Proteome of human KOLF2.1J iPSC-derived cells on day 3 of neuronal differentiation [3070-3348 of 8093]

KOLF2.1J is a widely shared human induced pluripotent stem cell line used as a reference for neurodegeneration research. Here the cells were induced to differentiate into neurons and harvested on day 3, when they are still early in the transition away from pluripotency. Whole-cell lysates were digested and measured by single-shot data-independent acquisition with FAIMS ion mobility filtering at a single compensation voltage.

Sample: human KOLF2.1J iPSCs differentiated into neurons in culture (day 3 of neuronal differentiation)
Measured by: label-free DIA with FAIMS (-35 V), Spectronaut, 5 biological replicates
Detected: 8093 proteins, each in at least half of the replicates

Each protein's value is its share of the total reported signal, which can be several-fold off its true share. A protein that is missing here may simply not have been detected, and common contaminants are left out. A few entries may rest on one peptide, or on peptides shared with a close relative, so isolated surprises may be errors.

Symbol	Description	Share (ppm)
KCNJ6	G protein-activated inward rectifier potassium channel 2	40
MYADM	Myeloid-associated differentiation marker	40
LMO4	LIM domain transcription factor LMO4	40
ZNF598	E3 ubiquitin-protein ligase ZNF598	40
MRPL42	Large ribosomal subunit protein mL42	40
RAB3B	Ras-related protein Rab-3B	40
SUFU	Suppressor of fused homolog	40
POLD2	DNA polymerase delta subunit 2	40
DCAF1	DDB1- and CUL4-associated factor 1	40
VTA1	Vacuolar protein sorting-associated protein VTA1 homolog	40
HPS6	BLOC-2 complex member HPS6	40
PBX2	Pre-B-cell leukemia transcription factor 2	40
ZMYM4	Zinc finger MYM-type protein 4	40
PARD3	Partitioning defective 3 homolog	40
UBAC2	Ubiquitin-associated domain-containing protein 2	40
KLHL25	Kelch-like protein 25	40
UTP14A	U3 small nucleolar RNA-associated protein 14 homolog A	40
DHRS7	Dehydrogenase/reductase SDR family member 7	40
L1TD1	LINE-1 type transposase domain-containing protein 1	40
PLD2	Phospholipase D2	40
TACC2	Transforming acidic coiled-coil containing protein 2	40
GOLPH3	Golgi phosphoprotein 3	40
CFAP20	Cilia- and flagella-associated protein 20	40
SGTA	Small glutamine-rich tetratricopeptide repeat-containing protein alpha	40
CNNM3	Metal transporter CNNM3	40
TARS3	Threonine--tRNA ligase 2, cytoplasmic	40
PSME3	Proteasome activator complex subunit 3	40
CRTAP	Cartilage-associated protein	40
RAD54L2	Helicase ARIP4	39
HOOK3	Protein Hook homolog 3	39
SRPRA	Signal recognition particle receptor subunit alpha	39
ARAP1	Arf-GAP with Rho-GAP domain, ANK repeat and PH domain-containing protein 1	39
DDX23	Probable ATP-dependent RNA helicase DDX23	39
DNAJC8	DnaJ homolog subfamily C member 8	39
H1-0	Histone H1.0	39
UBFD1	Ubiquitin domain-containing protein UBFD1	39
AHNAK2	Protein AHNAK2	39
TRIM24	Transcription intermediary factor 1-alpha	39
NDRG1	Protein NDRG1	39
RPL22L1	Ribosomal protein eL22-like	39
MEMO1	Protein MEMO1	39
GCLM	Glutamate--cysteine ligase regulatory subunit	39
PUS7	Pseudouridylate synthase 7 homolog	39
TRIO	Triple functional domain protein	39
COIL	Coilin	39
FSD1	Fibronectin type III and SPRY domain-containing protein 1	39
CLINT1	Clathrin interactor 1	39
PIK3C2A	Phosphatidylinositol 4-phosphate 3-kinase C2 domain-containing subunit alpha	39
UBE2I	SUMO-conjugating enzyme UBC9	39
SETDB1	Histone-lysine N-methyltransferase SETDB1	39
KIF1B	plus-end-directed kinesin ATPase	39
ZNF668	Zinc finger protein 668	39
MGST1	Microsomal glutathione S-transferase 1	39
CENPU	Centromere protein U	39
PLXNA1	Plexin-A1	39
PALM	Paralemmin-1	39
NAA10	N-alpha-acetyltransferase 10	39
TGFBR1	TGF-beta receptor type-1	39
GIT2	ARF GTPase-activating protein GIT2	39
ANP32B	Acidic leucine-rich nuclear phosphoprotein 32 family member B	39
ARFGAP3	ADP-ribosylation factor GTPase-activating protein 3	39
ETNK1	ethanolamine kinase	39
SRPK2	SRSF protein kinase 2	39
BCAP29	B-cell receptor-associated protein 29	39
HEBP1	Heme-binding protein 1	39
KHDRBS3	KH domain-containing, RNA-binding, signal transduction-associated protein 3	39
ZNF768	Zinc finger protein 768	39
DHX29	ATP-dependent RNA helicase DHX29	39
TUBB2A	Tubulin beta-2A chain	39
TRUB1	Pseudouridylate synthase TRUB1	39
NGFR	Tumor necrosis factor receptor superfamily member 16	39
PITPNA	Phosphatidylinositol transfer protein alpha isoform	39
CKAP2	Cytoskeleton-associated protein 2	39
JPT1	Jupiter microtubule associated homolog 1	39
VPS26A	Vacuolar protein sorting-associated protein 26A	39
PPM1F	Protein phosphatase 1F	39
RALGAPB	Ral GTPase-activating protein subunit beta	39
TRIP13	Pachytene checkpoint protein 2 homolog	39
GPR89A/GPR89B	Golgi pH regulator A	39
USP13	Ubiquitin carboxyl-terminal hydrolase 13	39
SRCAP	Helicase SRCAP	39
COL6A1	Collagen alpha-1(VI) chain	38
HDHD2	Haloacid dehalogenase-like hydrolase domain-containing protein 2	38
UTP23	rRNA-processing protein UTP23 homolog	38
SRSF8	Serine/arginine-rich splicing factor 8	38
USP8	Ubiquitin carboxyl-terminal hydrolase 8	38
ZMAT4	Zinc finger matrin-type protein 4	38
XRCC4	DNA repair protein XRCC4	38
TMSB4X	Thymosin beta-4	38
PRORP	Mitochondrial ribonuclease P catalytic subunit	38
ATF7IP	Activating transcription factor 7-interacting protein 1	38
HRC	Sarcoplasmic reticulum histidine-rich calcium-binding protein	38
ENSA	Alpha-endosulfine	38
CIZ1	Cip1-interacting zinc finger protein	38
MTMR14	Phosphatidylinositol-3,5-bisphosphate 3-phosphatase MTMR14	38
SLC25A40	Mitochondrial glutathione transporter SLC25A40	38
IPO13	Importin-13	38
LAMB2	Laminin subunit beta-2	38
CAPG	Macrophage-capping protein	38
TBC1D23	TBC1 domain family member 23	38
RBMS1	RNA-binding motif, single-stranded-interacting protein 1	38
PIK3C3	Phosphatidylinositol 3-kinase catalytic subunit type 3	38
BCAT2	Branched-chain-amino-acid aminotransferase, mitochondrial	38
RANBP6	Ran-binding protein 6	38
DDX55	ATP-dependent RNA helicase DDX55	38
CIP2A	Protein CIP2A	38
ABHD16A	Phosphatidylserine lipase ABHD16A	38
GRSF1	G-rich sequence factor 1	38
RANBP9	Ran-binding protein 9	38
NAT2	Arylamine N-acetyltransferase 2	38
IFIT5	Interferon-induced protein with tetratricopeptide repeats 5	38
ATP2B3	Plasma membrane calcium-transporting ATPase 3	38
PCDH10	Protocadherin-10	38
FIS1	Mitochondrial fission 1 protein	38
VPS11	Vacuolar protein sorting-associated protein 11 homolog	38
COG2	Conserved oligomeric Golgi complex subunit 2	38
XXYLT1	Xyloside xylosyltransferase 1	38
TSPAN18	Tetraspanin-18	38
KDM2B	Lysine-specific demethylase 2B	38
ZNF384	Zinc finger protein 384	38
YTHDC2	3'-5' RNA helicase YTHDC2	38
METTL15	12S rRNA N(4)-cytidine methyltransferase METTL15	38
HDAC3	Histone deacetylase 3	38
TOPBP1	DNA topoisomerase 2-binding protein 1	38
ARMC1	Armadillo repeat-containing protein 1	38
NFASC	Neurofascin	38
GM2A	Ganglioside GM2 activator	38
AMFR	E3 ubiquitin-protein ligase AMFR	38
CASP6	Caspase-6	38
SCO1	Protein SCO1 homolog, mitochondrial	38
NEDD1	Protein NEDD1	38
COG8	Conserved oligomeric Golgi complex subunit 8	38
RPS19BP1	Active regulator of SIRT1	38
COMMD1	COMM domain-containing protein 1	38
ARRB2	Beta-arrestin-2	38
MTMR9	Myotubularin-related protein 9	38
SKI	Ski oncogene	38
CLIP2	CAP-Gly domain-containing linker protein 2	38
YIPF4	Protein YIPF4	38
RABEPK	Rab9 effector protein with kelch motifs	38
NQO2	Ribosyldihydronicotinamide dehydrogenase [quinone]	38
FAF1	FAS-associated factor 1	38
FAR1	Fatty acyl-CoA reductase 1	37
CDKN2AIP	CDKN2A-interacting protein	37
CARM1	Histone-arginine methyltransferase CARM1	37
SLK	STE20-like serine/threonine-protein kinase	37
PPP6R1	Serine/threonine-protein phosphatase 6 regulatory subunit 1	37
BARGIN	Bargin	37
METTL5	rRNA N(6)-adenosine-methyltransferase METTL5	37
WDR70	WD repeat-containing protein 70	37
MICAL3	[F-actin]-monooxygenase MICAL3	37
SLC1A5	Neutral amino acid transporter B(0)	37
THOC6	THO complex subunit 6	37
ALG9	Alpha-1,2-mannosyltransferase ALG9	37
CPNE1	Copine-1	37
KIN	DNA/RNA-binding protein KIN17	37
PRODH	Proline dehydrogenase 1, mitochondrial	37
SEC14L1	SEC14-like protein 1	37
PELI2	E3 ubiquitin-protein ligase pellino homolog 2	37
ADPGK	ADP-dependent glucokinase	37
NBAS	NBAS subunit of NRZ tethering complex	37
DDX39A	ATP-dependent RNA helicase DDX39A	37
GOLGA2	Golgin subfamily A member 2	37
PPM1E	Protein phosphatase 1E	37
TMEM33	Transmembrane protein 33	37
PRKD3	Serine/threonine-protein kinase D3	37
CELSR2	Cadherin EGF LAG seven-pass G-type receptor 2	37
ERGIC3	Endoplasmic reticulum-Golgi intermediate compartment protein 3	37
NADK2	NAD kinase 2, mitochondrial	37
BRSK2	Serine/threonine-protein kinase BRSK2	37
TAOK1	Serine/threonine-protein kinase TAO1	37
PPIF	Peptidyl-prolyl cis-trans isomerase F, mitochondrial	37
SLAIN2	SLAIN motif-containing protein 2	37
SEC24D	Protein transport protein Sec24D	37
POU2F1	POU domain, class 2, transcription factor 1	37
PCYT2	Ethanolamine-phosphate cytidylyltransferase	37
NUF2	Kinetochore protein Nuf2	37
PPIL1	Peptidyl-prolyl cis-trans isomerase-like 1	37
GTF2H1	General transcription factor IIH subunit 1	37
SPTLC2	Serine palmitoyltransferase 2	37
ADGRL2	Adhesion G protein-coupled receptor L2	37
DDX31		37
NFATC2IP	NFATC2-interacting protein	37
GBE1	1,4-alpha-glucan-branching enzyme	37
DVL3	Segment polarity protein dishevelled homolog DVL-3	37
TSPAN14	Tetraspanin-14	37
PTGIS	Prostacyclin synthase	37
ATG9A	Autophagy-related protein 9A	37
CTDSPL2	CTD small phosphatase-like protein 2	37
TMEM43	Transmembrane protein 43	37
S100A1	Protein S100-A1	37
GPALPP1	GPALPP motifs-containing protein 1	37
ZNF687	Zinc finger protein 687	37
IBA57	Iron-sulfur cluster assembly factor IBA57, mitochondrial	36
TMEM11	Transmembrane protein 11, mitochondrial	36
TRIM27	Zinc finger protein RFP	36
MAN2A1	Alpha-mannosidase 2	36
CORO2B	Coronin-2B	36
SCYL1	N-terminal kinase-like protein	36
MBLAC2	Acyl-coenzyme A thioesterase MBLAC2	36
ANKZF1	tRNA endonuclease ANKZF1	36
CTSC	Dipeptidyl peptidase 1	36
PMS2	Mismatch repair endonuclease PMS2	36
MED14	Mediator of RNA polymerase II transcription subunit 14	36
MAP7D3	MAP7 domain-containing protein 3	36
JMJD6	Bifunctional arginine demethylase and lysyl-hydroxylase JMJD6	36
SLX9	Ribosome biogenesis protein SLX9 homolog	36
CADPS	Calcium-dependent secretion activator 1	36
LEMD3	Inner nuclear membrane protein Man1	36
PRRC1	Protein PRRC1	36
PKN2	Serine/threonine-protein kinase N2	36
NUDT3	Diphosphoinositol polyphosphate phosphohydrolase 1	36
L3MBTL3	Lethal(3)malignant brain tumor-like protein 3	36
TMEM160	Transmembrane protein 160	36
HCCS	Holocytochrome c-type synthase	36
AKT1	RAC-alpha serine/threonine-protein kinase	36
NFKB2	Nuclear factor NF-kappa-B p100 subunit	36
SLTM	SAFB-like transcription modulator	36
AURKB	Aurora kinase B	36
RBPJ	Recombining binding protein suppressor of hairless	36
PIP5K1C	Phosphatidylinositol 4-phosphate 5-kinase type-1 gamma	36
BUD31	Protein BUD31 homolog	36
APP	Amyloid-beta precursor protein	36
TTC17	Tetratricopeptide repeat protein 17	36
MED23	Mediator of RNA polymerase II transcription subunit 23	36
GYG1	Glycogenin-1	36
MTMR2	Phosphatidylinositol-3,5-bisphosphate 3-phosphatase MTMR2	36
PTPRJ	Receptor-type tyrosine-protein phosphatase eta	36
ZNF618	Zinc finger protein 618	36
ARHGAP5		36
SUMF2	Inactive C-alpha-formylglycine-generating enzyme 2	36
CAMK2D	Calcium/calmodulin-dependent protein kinase type II subunit delta	36
UBXN7	UBX domain-containing protein 7	36
CAT	Catalase	36
HRAS	GTPase HRas	36
SETD1A	Histone-lysine N-methyltransferase SETD1A	36
ARG2	Arginase-2, mitochondrial	36
POGLUT3	Protein O-glucosyltransferase 3	36
HS2ST1	Heparan sulfate 2-O-sulfotransferase 1	36
ITCH	E3 ubiquitin-protein ligase Itchy homolog	36
RCOR1	REST corepressor 1	36
APBA2	Amyloid-beta A4 precursor protein-binding family A member 2	36
METAP1	Methionine aminopeptidase 1	36
HSDL1	Inactive hydroxysteroid dehydrogenase-like protein 1	36
RAPGEF6	Rap guanine nucleotide exchange factor 6	36
AFG2B	ATPase family gene 2 protein homolog B	36
ZNF280C	Zinc finger protein 280C	36
CARS2	Probable cysteine--tRNA ligase, mitochondrial	36
LRRC57	Leucine-rich repeat-containing protein 57	35
TTC5	Tetratricopeptide repeat protein 5	35
HINT2	Adenosine 5'-monophosphoramidase HINT2	35
POGLUT1	Protein O-glucosyltransferase 1	35
FRK	Tyrosine-protein kinase FRK	35
PANK4	4'-phosphopantetheine phosphatase	35
ABHD14B	Putative protein-lysine deacylase ABHD14B	35
BEND3	BEN domain-containing protein 3	35
CLMN	Calmin	35
SHOC2	Leucine-rich repeat protein SHOC-2	35
EHD4	EH domain-containing protein 4	35
RAB1A	Ras-related protein Rab-1A	35
CYRIA	CYFIP-related Rac1 interactor A	35
TRABD	TraB domain-containing protein	35
WIPF2	WAS/WASL-interacting protein family member 2	35
NUDT2	Bis(5'-nucleosyl)-tetraphosphatase [asymmetrical]	35
KAT8	Histone acetyltransferase KAT8	35
KNTC1	Kinetochore-associated protein 1	35
SLC5A6	Sodium-dependent multivitamin transporter	35
SOWAHC	Ankyrin repeat domain-containing protein SOWAHC	35
AAGAB	Alpha- and gamma-adaptin-binding protein p34	35
ARHGAP17	Rho GTPase-activating protein 17	35
FAHD1	Oxaloacetate tautomerase FAHD1, mitochondrial	35
LTN1	E3 ubiquitin-protein ligase listerin	35
PRKACB	cAMP-dependent protein kinase catalytic subunit beta	35
NLGN4X	Neuroligin-4, X-linked	35
KDM1B	Lysine-specific histone demethylase 2	35
PRMT3	Protein arginine N-methyltransferase 3	35
OS9	Protein OS-9	35
QTRT2	Queuine tRNA-ribosyltransferase accessory subunit 2	35
UBE2G1	Ubiquitin-conjugating enzyme E2 G1	35